Title: Mafg, Transcription factor MafG, Rattus norvegicus

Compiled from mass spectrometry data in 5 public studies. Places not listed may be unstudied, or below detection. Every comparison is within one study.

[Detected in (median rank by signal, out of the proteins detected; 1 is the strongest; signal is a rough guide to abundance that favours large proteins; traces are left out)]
* R28 cells — rank 2100 of 4200 (1 study)
* NR8383 cells — rank 3100 of 6000 (1 study)
* INS-1E cells — rank 4800 of 10000 (1 study)
* heart primordium — rank 4500 of 7200 (1 study)
* bone marrow mesenchymal stromal cells — rank 4500 of 7300 (1 study)
* primitive heart tube — rank 4900 of 7100 (1 study)

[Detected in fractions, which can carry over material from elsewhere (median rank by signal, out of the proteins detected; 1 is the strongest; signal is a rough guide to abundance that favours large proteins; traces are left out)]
* INS-1E cells, nucleus — rank 1700 of 9300 (1 study)

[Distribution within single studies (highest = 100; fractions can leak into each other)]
* fractions of INS-1E cells: nucleus 100, membranes 15, whole 14, cytoplasm 2

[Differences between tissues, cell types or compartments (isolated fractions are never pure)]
* Rattus norvegicus INS-1E cells | cytoplasm vs total lysate | 13-fold lower (n=3)
* Rattus norvegicus INS-1E cells | nucleus vs total lysate | 6.2-fold higher (n=3)